Proteins in serum-free conditioned medium of human MDA-MB-231 breast cancer cells carrying control microRNAs [1-333 of 2001]

MDA-MB-231 is a triple-negative human breast cancer cell line. These cells were transfected with mimics of non-human control microRNAs, washed free of serum and left for 16 hours in serum-free medium. The proteins the cells released into that medium were then collected and identified, giving a reference secretome for comparison with cells expressing microRNAs derived from pre-miR-1307.

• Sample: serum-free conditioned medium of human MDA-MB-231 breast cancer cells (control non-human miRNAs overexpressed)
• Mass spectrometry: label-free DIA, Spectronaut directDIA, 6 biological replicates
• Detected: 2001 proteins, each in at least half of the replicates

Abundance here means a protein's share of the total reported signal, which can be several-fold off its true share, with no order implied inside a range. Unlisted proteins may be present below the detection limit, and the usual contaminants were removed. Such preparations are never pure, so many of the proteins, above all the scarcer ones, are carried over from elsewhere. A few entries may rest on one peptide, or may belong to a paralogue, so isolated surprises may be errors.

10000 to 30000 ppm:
• ACTB – Actin, cytoplasmic 1 | usual location: cytoplasm and cytoskeleton
• CFL1 – Cofilin-1 | usual location: nucleus and cytoplasm
• CTSD – Cathepsin D | usual location: lysosome and melanosome
• ENO1 – Alpha-enolase | usual location: cytoplasm and cell membrane
• IGFBP7 – Insulin-like growth factor-binding protein 7 | usual location: secreted
• LDHA – L-lactate dehydrogenase A chain | usual location: cytoplasm
• LGALS3BP – Galectin-3-binding protein | usual location: secreted and extracellular space
• S100A6 – Protein S100-A6 | usual location: nucleus and cytoplasm
• THBS1 – Thrombospondin-1 | usual location: secreted and cell surface

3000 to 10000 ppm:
• ALDOA – Fructose-bisphosphate aldolase A | usual location: cytoplasm and myofibril
• ANXA5 – Annexin A5
• APP – Amyloid-beta precursor protein | usual location: cell membrane and membrane
• C3 – Complement C3 | usual location: secreted and cell surface
• CLIC1 – Chloride intracellular channel protein 1 | usual location: nucleus and cytoplasm
• CLSTN1 – Calsyntenin-1 | usual location: postsynaptic cell membrane and endoplasmic reticulum
• COL6A1 – Collagen alpha-1(VI) chain | usual location: secreted and extracellular space
• CST3 – Cystatin-C | usual location: secreted
• CTSZ – Cathepsin Z | usual location: lysosome
• ECM1 – Extracellular matrix protein 1 | usual location: secreted and extracellular space
• EEF1A1/EEF1A1P5 – Elongation factor 1-alpha 1 | usual location: cytoplasm and nucleus
• FSTL1 – Follistatin-related protein 1 | usual location: secreted
• GAPDH – Glyceraldehyde-3-phosphate dehydrogenase | usual location: cytoplasm and cytosol
• H2AC11/H2AC7/H2AC20/… – Histone H2A type 1 | usual location: nucleus and chromosome
• H2BC11/H2BC17/H2BC3/… – Histone H2B type 1-J | usual location: nucleus and chromosome
• H3C1/H3-3A/H3-4/… – Histone H3.1 | usual location: nucleus and chromosome
• H4C1 – Histone H4 | usual location: nucleus and chromosome
• HSP90AA1 – Heat shock protein HSP 90-alpha | usual location: nucleus and cytoplasm
• HSP90AB1 – Heat shock protein HSP 90-beta | usual location: cytoplasm and melanosome
• HSPA8 – Heat shock cognate 71 kDa protein | usual location: cytoplasm and melanosome
• IGFBP4 – Insulin-like growth factor-binding protein 4 | usual location: secreted
• LDHB – L-lactate dehydrogenase B chain | usual location: cytoplasm and mitochondrion
• LMNA – Prelamin-A/C | usual location: nucleus and nucleoplasm
• MSN – Moesin | usual location: cell membrane and cytoplasm
• PEBP1 – Phosphatidylethanolamine-binding protein 1 | usual location: cytoplasm
• PFN1 – Profilin-1 | usual location: cytoplasm and cytoskeleton
• PGK1 – Phosphoglycerate kinase 1 | usual location: cytoplasm and cytosol
• PKM – Pyruvate kinase PKM | usual location: cytoplasm and nucleus
• PPIA – Peptidyl-prolyl cis-trans isomerase A | usual location: cytoplasm and secreted
• PRDX1 – Peroxiredoxin-1 | usual location: cytoplasm and melanosome
• QSOX1 – Sulfhydryl oxidase 1 | usual location: Golgi and secreted
• S100A11 – Protein S100-A11 | usual location: cytoplasm and nucleus
• SERPINE1 – Plasminogen activator inhibitor 1 | usual location: secreted
• TALDO1 – Transaldolase | usual location: nucleus and cytoplasm
• TIMP1 – Metalloproteinase inhibitor 1 | usual location: secreted
• TIMP2 – Metalloproteinase inhibitor 2 | usual location: secreted
• TKT – Transketolase
• TNPO3 – Transportin-3 | usual location: nucleus and cytoplasm
• TPI1 – Triosephosphate isomerase | usual location: cytoplasm
• WDR1 – WD repeat-containing protein 1 | usual location: cytoplasm and cytoskeleton
• YWHAZ – 14-3-3 protein zeta/delta | usual location: cytoplasm and melanosome

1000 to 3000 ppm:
• ACTN1 – Alpha-actinin-1 | usual location: cytoplasm and cytoskeleton
• ACTN4 – Alpha-actinin-4 | usual location: nucleus and cytoplasm
• AGRN – Agrin | usual location: secreted and extracellular space
• AHCY – Adenosylhomocysteinase | usual location: cytoplasm and melanosome
• ALCAM – CD166 antigen | usual location: cell membrane and cell projection
• ANXA1 – Annexin A1 | usual location: nucleus and cytoplasm
• ANXA2 – Annexin A2 | usual location: secreted and extracellular space
• ANXA3 – Annexin A3
• APLP2 – Amyloid beta precursor like protein 2 | usual location: cell membrane and nucleus
• APMAP – Adipocyte plasma membrane-associated protein | usual location: membrane
• AXL – Tyrosine-protein kinase receptor UFO | usual location: cell membrane
• B2M – Beta-2-microglobulin | usual location: secreted and cell surface
• CAPG – Macrophage-capping protein | usual location: nucleus and cytoplasm
• CLU – Clusterin | usual location: secreted and cytoplasm
• COTL1 – Coactosin-like protein | usual location: cytoplasm and cytoskeleton
• CST6 – Cystatin-M | usual location: secreted
• EEF2 – Elongation factor 2 | usual location: cytoplasm and nucleus
• EFTUD2 – 116 kDa U5 small nuclear ribonucleoprotein component | usual location: nucleus
• EIF4A1 – Eukaryotic initiation factor 4A-I | usual location: cytoplasm and perinuclear region
• EIF5A – Eukaryotic translation initiation factor 5A-1 | usual location: cytoplasm and nucleus
• EZR – Ezrin | usual location: apical cell membrane and cell projection
• FLNA – Filamin-A | usual location: cytoplasm and cell cortex
• FLNB – Filamin-B | usual location: cytoplasm and cell cortex
• FN1 – Fibronectin | usual location: secreted and extracellular space
• FUCA2 – Plasma alpha-L-fucosidase | usual location: secreted
• GDI2 – Rab GDP dissociation inhibitor beta | usual location: cytoplasm and membrane
• GOT1 – Aspartate aminotransferase, cytoplasmic | usual location: cytoplasm
• GPC1 – Glypican-1 | usual location: cell membrane and endosome
• GPI – Glucose-6-phosphate isomerase | usual location: cytoplasm and secreted
• GSN – Gelsolin | usual location: cytoplasm and cytoskeleton
• GSTO1 – Glutathione S-transferase omega-1 | usual location: cytoplasm and cytosol
• HEXB – Beta-hexosaminidase subunit beta | usual location: lysosome and cytoplasmic vesicle
• HKDC1 – Hexokinase HKDC1 | usual location: cytoplasm and mitochondrion
• HLA-A – HLA class I histocompatibility antigen, A alpha chain | usual location: cell membrane and endoplasmic reticulum
• HMGA1 – High mobility group protein HMG-I/HMG-Y | usual location: nucleus and chromosome
• HSP90B1 – Endoplasmin | usual location: endoplasmic reticulum and sarcoplasmic reticulum lumen
• HSPA1A/HSPA1B – Heat shock 70 kDa protein 1A | usual location: cytoplasm and nucleus
• HSPA5 – Endoplasmic reticulum chaperone BiP | usual location: endoplasmic reticulum and melanosome
• HSPE1 – 10 kDa heat shock protein, mitochondrial | usual location: mitochondrion
• HSPG2 – Basement membrane-specific heparan sulfate proteoglycan core protein | usual location: secreted and extracellular space
• IGFBP6 – Insulin-like growth factor-binding protein 6 | usual location: secreted
• IGLL5 – Immunoglobulin lambda-like polypeptide 5 | usual location: secreted
• LAMA5 – Laminin subunit alpha-5 | usual location: secreted and extracellular space
• LAMB1 – Laminin subunit beta-1 | usual location: secreted and extracellular space
• LAMC1 – Laminin subunit gamma-1 | usual location: secreted and extracellular space
• LASP1 – LIM and SH3 domain protein 1 | usual location: cytoplasm and cell cortex
• LOXL2 – Lysyl oxidase homolog 2 | usual location: secreted and extracellular space
• MDH1 – Malate dehydrogenase, cytoplasmic | usual location: cytoplasm and cytosol
• MDH2 – Malate dehydrogenase, mitochondrial | usual location: mitochondrion
• NAMPT – Nicotinamide phosphoribosyltransferase | usual location: nucleus and cytoplasm
• NBEAL1 – Neurobeachin-like protein 1
• NCL – Nucleolin | usual location: nucleus and nucleolus
• NME1-NME2 – Nucleoside diphosphate kinase
• NPC2 – NPC intracellular cholesterol transporter 2 | usual location: secreted and endoplasmic reticulum
• NPM1 – Nucleophosmin | usual location: nucleus and nucleolus
• NRP1 – Neuropilin-1 | usual location: secreted and mitochondrion
• NUCKS1 – Nuclear ubiquitous casein and cyclin-dependent kinase substrate 1 | usual location: nucleus and chromosome
• OLA1 – Obg-like ATPase 1 | usual location: cytoplasm and nucleus
• PA2G4 – Proliferation-associated protein 2G4 | usual location: cytoplasm and nucleus
• PARK7 – Parkinson disease protein 7 | usual location: cell membrane and cytoplasm
• PLEC – Plectin | usual location: cytoplasm and cytoskeleton
• PLOD3 – Multifunctional procollagen lysine hydroxylase and glycosyltransferase LH3 | usual location: rough endoplasmic reticulum and endoplasmic reticulum
• POLR3B – DNA-directed RNA polymerase III subunit RPC2 | usual location: nucleus and cytoplasm
• PPARD – Peroxisome proliferator-activated receptor delta | usual location: nucleus
• PPME1 – Protein phosphatase methylesterase 1
• PSMA1 – Proteasome subunit alpha type-1 | usual location: cytoplasm and nucleus
• PSMA7 – Proteasome subunit alpha type-7 | usual location: cytoplasm and nucleus
• RAN – GTP-binding nuclear protein Ran | usual location: nucleus and cytoplasm
• RDX – Radixin | usual location: cell membrane and cytoplasm
• RPS27A – Ubiquitin-ribosomal protein eS31 fusion protein | usual location: cytoplasm and nucleus
• S100A4 – Protein S100-A4 | usual location: secreted and nucleus
• SDC4 – Syndecan-4 | usual location: membrane and secreted
• STMN1 – Stathmin | usual location: cytoplasm and cytoskeleton
• SUMO3 – Small ubiquitin-related modifier 3 | usual location: cytoplasm and nucleus
• TAGLN2 – Transgelin-2
• TBCA – Tubulin-specific chaperone A | usual location: cytoplasm and cytoskeleton
• TUBA1A – Tubulin alpha-1A chain | usual location: cytoplasm and cytoskeleton
• TUBB – Tubulin beta chain | usual location: cytoplasm and cytoskeleton
• TXN – Thioredoxin | usual location: nucleus and cytoplasm
• UBE2N – Ubiquitin-conjugating enzyme E2 N | usual location: nucleus and cytoplasm
• VCL – Vinculin | usual location: cell membrane and cell junction
• VCP – Transitional endoplasmic reticulum ATPase | usual location: cytoplasm and cytosol
• YWHAB – 14-3-3 protein beta/alpha | usual location: cytoplasm and melanosome
• YWHAE – 14-3-3 protein epsilon | usual location: nucleus and cytoplasm
• YWHAG – 14-3-3 protein gamma | usual location: cytoplasm and cytosol

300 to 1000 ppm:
• ACLY – ATP-citrate synthase | usual location: cytoplasm and cytosol
• ADAM10 – Disintegrin and metalloproteinase domain-containing protein 10 | usual location: cell membrane and Golgi
• ADAMTS15 – A disintegrin and metalloproteinase with thrombospondin motifs 15 | usual location: secreted and extracellular space
• AFM – Afamin | usual location: secreted
• AK1 – Adenylate kinase isoenzyme 1 | usual location: cytoplasm
• AKR1B1 – Aldo-keto reductase family 1 member B1 | usual location: cytoplasm
• ALDOC – Fructose-bisphosphate aldolase C
• APEX1 – DNA repair nuclease/redox regulator APEX1 | usual location: nucleus and nucleolus
• ARHGDIA – Rho GDP-dissociation inhibitor 1 | usual location: cytoplasm
• ARPC3 – Actin-related protein 2/3 complex subunit 3 | usual location: cytoplasm and cytoskeleton
• ARPC4 – Actin-related protein 2/3 complex subunit 4 | usual location: cytoplasm and cytoskeleton
• B4E1Z4 – cDNA FLJ55673, highly similar to Complement factor B
• B4GAT1 – Beta-1,4-glucuronyltransferase 1 | usual location: Golgi
• BLVRA – Biliverdin reductase A | usual location: cytoplasm and cytosol
• C4A – Complement C4-A | usual location: secreted and synapse
• CAPZA1 – F-actin-capping protein subunit alpha-1 | usual location: cytoplasm and cytoskeleton
• CAPZA2 – F-actin-capping protein subunit alpha-2
• CAPZB – F-actin-capping protein subunit beta
• CASP8 – Caspase-8 | usual location: cytoplasm and nucleus
• CCDC198 – Factor associated with metabolism and energy | usual location: cell membrane and cytoplasmic vesicle
• CCN1 – CCN family member 1 | usual location: secreted
• CCT3 – T-complex protein 1 subunit gamma | usual location: cytoplasm
• CCT8 – T-complex protein 1 subunit theta | usual location: cytoplasm and cytoskeleton
• CDV3 – Protein CDV3 homolog | usual location: cytoplasm
• CLTC – Clathrin heavy chain 1 | usual location: cytoplasmic vesicle membrane and membrane
• CNDP2 – Cytosolic non-specific dipeptidase | usual location: cytoplasm
• COL12A1 – Collagen alpha-1(XII) chain | usual location: secreted and extracellular space
• COL18A1 – Collagen alpha-1(XVIII) chain | usual location: secreted and extracellular space
• COL1A1 – Collagen alpha-1(I) chain | usual location: secreted and extracellular space
• COL4A2 – Collagen alpha-2(IV) chain | usual location: secreted and extracellular space
• COL5A1 – Collagen alpha-1(V) chain | usual location: secreted and extracellular space
• COL6A2 – Collagen alpha-2(VI) chain | usual location: secreted and extracellular space
• COMP – Cartilage oligomeric matrix protein | usual location: secreted and extracellular space
• CORO1B – Coronin-1B | usual location: cytoplasm and cytoskeleton
• CORO1C – Coronin-1C | usual location: cell membrane and cell projection
• CPA4 – Carboxypeptidase A4 | usual location: secreted
• CPOX – Oxygen-dependent coproporphyrinogen-III oxidase, mitochondrial | usual location: mitochondrion
• CS – Citrate synthase, mitochondrial | usual location: mitochondrion
• CSE1L – Exportin-2 | usual location: cytoplasm and nucleus
• CST4 – Cystatin-S | usual location: secreted
• CST7 – Cystatin-F | usual location: secreted and cytoplasm
• CTSB – Cathepsin B | usual location: lysosome and melanosome
• CTSC – Dipeptidyl peptidase 1 | usual location: lysosome
• CX3CL1 – Fractalkine | usual location: cell membrane and secreted
• CYCS – Cytochrome c | usual location: mitochondrion
• DAG1 – Dystroglycan 1 | usual location: secreted and extracellular space
• DDAH1 – N(G),N(G)-dimethylarginine dimethylaminohydrolase 1
• DDB1 – DNA damage-binding protein 1 | usual location: cytoplasm and nucleus
• DDX39B – Spliceosome RNA helicase DDX39B | usual location: nucleus and cytoplasm
• DNASE2 – Deoxyribonuclease-2-alpha | usual location: lysosome
• DPP3 – Dipeptidyl peptidase 3 | usual location: cytoplasm and cytosol
• DYNC1I2 – Cytoplasmic dynein 1 intermediate chain 2 | usual location: cytoplasm and cytoskeleton
• EEF1G – Elongation factor 1-gamma
• EFEMP1 – EGF-containing fibulin-like extracellular matrix protein 1 | usual location: secreted and extracellular space
• EHD1 – EH domain-containing protein 1 | usual location: recycling endosome membrane and early endosome membrane
• EIF4G1 – Eukaryotic translation initiation factor 4 gamma 1 | usual location: cytoplasm and nucleus
• EIF6 – Eukaryotic translation initiation factor 6 | usual location: cytoplasm and nucleus
• ENO2 – Gamma-enolase | usual location: cytoplasm and cell membrane
• EXT1 – Exostosin-1 | usual location: Golgi and endoplasmic reticulum
• EXT2 – Exostosin-2 | usual location: Golgi and endoplasmic reticulum
• FABP5 – Fatty acid-binding protein 5 | usual location: cytoplasm and nucleus
• FBLN1 – Fibulin-1 | usual location: secreted and extracellular space
• FDPS – Farnesyl pyrophosphate synthase | usual location: cytoplasm
• FKBP1A – Peptidyl-prolyl cis-trans isomerase FKBP1A | usual location: cytoplasm and cytosol
• FLNC – Filamin-C | usual location: cytoplasm and membrane
• FUCA1 – Tissue alpha-L-fucosidase | usual location: lysosome
• GALNT2 – Polypeptide N-acetylgalactosaminyltransferase 2 | usual location: Golgi and secreted
• GANAB – Neutral alpha-glucosidase AB | usual location: endoplasmic reticulum and Golgi
• GARS1 – Glycine--tRNA ligase | usual location: cytoplasm and cell projection
• GAS6 – Growth arrest-specific protein 6 | usual location: secreted
• GBA1 – Lysosomal acid glucosylceramidase | usual location: lysosome
• GGH – Gamma-glutamyl hydrolase | usual location: secreted and extracellular space
• GLO1 – Lactoylglutathione lyase
• GLOD4 – Glyoxalase domain-containing protein 4
• GNS – N-acetylglucosamine-6-sulfatase | usual location: lysosome
• GOT2 – Aspartate aminotransferase, mitochondrial | usual location: mitochondrion and cell membrane
• GRN – Progranulin | usual location: secreted and lysosome
• GSS – Glutathione synthetase
• GSTP1 – Glutathione S-transferase P | usual location: cytoplasm and mitochondrion
• H1-2 – Histone H1.2 | usual location: nucleus and chromosome
• HARS1 – Histidine--tRNA ligase, cytoplasmic | usual location: cytoplasm
• HDGF – Hepatoma-derived growth factor | usual location: nucleus and cytoplasm
• HEXA – Beta-hexosaminidase subunit alpha | usual location: lysosome
• HINT1 – Adenosine 5'-monophosphoramidase HINT1 | usual location: cytoplasm and nucleus
• HMGB1 – High mobility group protein B1 | usual location: nucleus and chromosome
• HMGB2 – High mobility group protein B2 | usual location: nucleus and chromosome
• HMGN2/HMGN3 – Non-histone chromosomal protein HMG-17 | usual location: nucleus and cytoplasm
• HNRNPA2B1 – Heterogeneous nuclear ribonucleoproteins A2/B1 | usual location: nucleus and nucleoplasm
• HNRNPD – Heterogeneous nuclear ribonucleoprotein D0 | usual location: nucleus and cytoplasm
• HSPA4 – Heat shock 70 kDa protein 4 | usual location: cytoplasm
• HSPA9 – Stress-70 protein, mitochondrial | usual location: mitochondrion and nucleus
• HTRA1 – Serine protease HTRA1 | usual location: cell membrane and secreted
• IDH1 – Isocitrate dehydrogenase [NADP] cytoplasmic | usual location: cytoplasm and cytosol
• ILF3 – Interleukin enhancer-binding factor 3 | usual location: nucleus and nucleolus
• IQGAP1 – Ras GTPase-activating-like protein IQGAP1 | usual location: cell membrane and nucleus
• ITGA3 – Integrin alpha-3 | usual location: cell membrane and cell projection
• ITGB1 – Integrin beta-1 | usual location: cell membrane and cell projection
• KPNB1 – Importin subunit beta-1 | usual location: cytoplasm and nucleus
• KRT18 – Keratin, type I cytoskeletal 18 | usual location: nucleus and cytoplasm
• KRT19 – Keratin, type I cytoskeletal 19
• KRT8 – Keratin, type II cytoskeletal 8 | usual location: cytoplasm and nucleus
• L1CAM – Neural cell adhesion molecule L1 | usual location: cell membrane and cell projection
• LAMP1 – Lysosome-associated membrane glycoprotein 1 | usual location: lysosome and endosome membrane
• LGALS1 – Galectin-1 | usual location: secreted and extracellular space
• LGMN – Legumain | usual location: lysosome
• LMNB2 – Lamin-B2 | usual location: nucleus
• LUM – Lumican | usual location: secreted and extracellular space
• MAP1LC3B2/MAP1LC3B – Microtubule-associated protein 1 light chain 3 beta 2 | usual location: cytoplasmic vesicle and autophagosome membrane
• MAP4 – Microtubule-associated protein 4 | usual location: cytoplasm and cytoskeleton
• MET – Hepatocyte growth factor receptor | usual location: membrane and secreted
• MICA – MHC class I polypeptide-related sequence A | usual location: cell membrane and cytoplasm
• MIF – Macrophage migration inhibitory factor | usual location: secreted and cytoplasm
• MTHFD1 – C-1-tetrahydrofolate synthase, cytoplasmic | usual location: cytoplasm
• MYH9 – Myosin-9 | usual location: cytoplasm and cytoskeleton
• MYL12B/MYL12A – Myosin regulatory light chain 12B
• NEU1 – Sialidase-1 | usual location: lysosome and cell membrane
• NIBAN2 – Protein Niban 2 | usual location: cytoplasm and cytosol
• NME1 – Nucleoside diphosphate kinase A | usual location: cytoplasm and nucleus
• NPEPPS – Puromycin-sensitive aminopeptidase | usual location: cytoplasm and cytosol
• NUDC – Nuclear migration protein nudC | usual location: cytoplasm and cytoskeleton
• NUDT2 – Bis(5'-nucleosyl)-tetraphosphatase [asymmetrical]
• PAM – Peptidyl-glycine alpha-amidating monooxygenase | usual location: cytoplasmic vesicle and secretory vesicle membrane
• PCDHGB5 – Protocadherin gamma-B5 | usual location: cell membrane
• PDCD6IP – Programmed cell death 6-interacting protein | usual location: cytoplasm and cytosol
• PDIA3 – Protein disulfide-isomerase A3 | usual location: endoplasmic reticulum and melanosome
• PDIA4 – Protein disulfide-isomerase A4 | usual location: endoplasmic reticulum and melanosome
• PEPD – Xaa-Pro dipeptidase
• PGAM1 – Phosphoglycerate mutase 1
• PGD – 6-phosphogluconate dehydrogenase, decarboxylating | usual location: cytoplasm
• PGM1 – Phosphoglucomutase-1 | usual location: cytoplasm
• PGM2 – Phosphopentomutase | usual location: cytoplasm and cytosol
• PLAT – Tissue-type plasminogen activator | usual location: secreted and extracellular space
• PLAU – Urokinase-type plasminogen activator
• PLOD1 – Procollagen-lysine,2-oxoglutarate 5-dioxygenase 1 | usual location: rough endoplasmic reticulum membrane
• PLS3 – Plastin-3 | usual location: cytoplasm
• PPIB – Peptidyl-prolyl cis-trans isomerase B | usual location: virion and endoplasmic reticulum
• PPP2R1A – Serine/threonine-protein phosphatase 2A 65 kDa regulatory subunit A alpha isoform | usual location: cytoplasm and nucleus
• PRCP – Lysosomal Pro-X carboxypeptidase | usual location: lysosome
• PRDX2 – Peroxiredoxin-2 | usual location: cytoplasm
• PRDX3 – Thioredoxin-dependent peroxide reductase, mitochondrial | usual location: mitochondrion and cytoplasm
• PRDX6 – Peroxiredoxin-6 | usual location: cytoplasm and lysosome
• PSAP – Prosaposin | usual location: lysosome and secreted
• PSAT1 – Phosphoserine aminotransferase
• PSMA4 – Proteasome subunit alpha type-4 | usual location: cytoplasm and nucleus
• PSMA6 – Proteasome subunit alpha type-6 | usual location: cytoplasm and nucleus
• PSMB1 – Proteasome subunit beta type-1 | usual location: cytoplasm and nucleus
• PSMB4 – Proteasome subunit beta type-4 | usual location: cytoplasm and nucleus
• PSMB7 – Proteasome subunit beta type-7 | usual location: cytoplasm and nucleus
• PSME1 – Proteasome activator complex subunit 1
• PSME2 – Proteasome activator complex subunit 2
• PTBP2 – Polypyrimidine tract-binding protein 2 | usual location: nucleus
• PTPRF – Receptor-type tyrosine-protein phosphatase F | usual location: membrane
• PTX3 – Pentraxin-related protein PTX3 | usual location: secreted
• PYGL – Glycogen phosphorylase, liver form | usual location: cytoplasm and cytosol
• RAC1 – Ras-related C3 botulinum toxin substrate 1 | usual location: cell membrane and melanosome
• RACK1 – Small ribosomal subunit protein RACK1 | usual location: cell membrane and cytoplasm
• REXO2 – Oligoribonuclease, mitochondrial | usual location: mitochondrion and cytoplasm
• RNASET2 – Ribonuclease T2 | usual location: secreted and lysosome
• RNH1 – Ribonuclease inhibitor | usual location: cytoplasm and nucleus
• RPL10A – Large ribosomal subunit protein uL1 | usual location: cytoplasm
• RPL12 – Large ribosomal subunit protein uL11 | usual location: cytoplasm
• RPS28 – Small ribosomal subunit protein eS28 | usual location: cytoplasm and cytosol
• S100A13 – Protein S100-A13 | usual location: cytoplasm and secreted
• SDC1 – Syndecan-1 | usual location: membrane and secreted
• SERPINB1 – Leukocyte elastase inhibitor | usual location: secreted and cytoplasm
• SERPINF1 – Pigment epithelium-derived factor | usual location: secreted and melanosome
• SERPING1 – Plasma protease C1 inhibitor | usual location: secreted
• SET – Protein SET | usual location: cytoplasm and cytosol
• SH3BGRL3 – SH3 domain-binding glutamic acid-rich-like protein 3 | usual location: cytoplasm and cytosol
• SLIT1 – Slit homolog 1 protein | usual location: secreted
• SPTAN1 – Spectrin alpha chain, non-erythrocytic 1 | usual location: cytoplasm and cytoskeleton
• STIP1 – Stress-induced-phosphoprotein 1 | usual location: cytoplasm and nucleus
• SUB1 – Activated RNA polymerase II transcriptional coactivator p15 | usual location: nucleus
• SUPT16H – FACT complex subunit SPT16 | usual location: nucleus and chromosome
• TARS1 – Threonine--tRNA ligase 1, cytoplasmic | usual location: cytoplasm
• TFPI – Tissue factor pathway inhibitor | usual location: secreted and microsome membrane
• TFRC – Transferrin receptor protein 1 | usual location: cell membrane and melanosome
• TGFB2 – Transforming growth factor beta-2 proprotein | usual location: secreted and extracellular space
• TGFBI – Transforming growth factor-beta-induced protein ig-h3 | usual location: secreted and extracellular space
• TGM2 – Protein-glutamine gamma-glutamyltransferase 2 | usual location: cytoplasm and cytosol
• TLN1 – Talin-1 | usual location: cell projection and ruffle membrane
• TMA7 – Translation machinery-associated protein 7
• TPT1 – Translationally-controlled tumor protein | usual location: cytoplasm
• TRIP10 – Cdc42-interacting protein 4 | usual location: cytoplasm and cytoskeleton
• TUBB4B – Tubulin beta-4B chain | usual location: cytoplasm and cytoskeleton
• TXNDC17 – Thioredoxin domain-containing protein 17 | usual location: cytoplasm
• TXNRD1 – Thioredoxin reductase 1, cytoplasmic | usual location: cytoplasm and nucleus
• UBA1 – Ubiquitin-like modifier-activating enzyme 1 | usual location: cytoplasm and mitochondrion
• UBE2K – Ubiquitin-conjugating enzyme E2 K | usual location: cytoplasm
• UBE2V1 – Ubiquitin-conjugating enzyme E2 variant 1 | usual location: nucleus
• UBE2V2 – Ubiquitin-conjugating enzyme E2 variant 2
• VASN – Vasorin | usual location: membrane and secreted
• VAT1 – Synaptic vesicle membrane protein VAT-1 homolog | usual location: cytoplasm and mitochondrion
• VEGFA – Vascular endothelial growth factor A
• VIM – Vimentin | usual location: cytoplasm and cytoskeleton
• YBX1 – Y-box-binding protein 1 | usual location: cytoplasm and nucleus
• YWHAH – 14-3-3 protein eta
• YWHAQ – 14-3-3 protein theta | usual location: cytoplasm

Classic secreted and matrix proteins such as thrombospondin-1, IGFBP7, IGFBP4, cathepsin D, galectin-3-binding protein, cystatin C, PAI-1 and TIMP1 rank high. Abundant cytoplasmic proteins and histones, including actin, glycolytic enzymes, HSP90 and cofilin, rank high as well. Conditioned medium always picks up some material from dead or leaky cells, so not every protein listed here is actively secreted.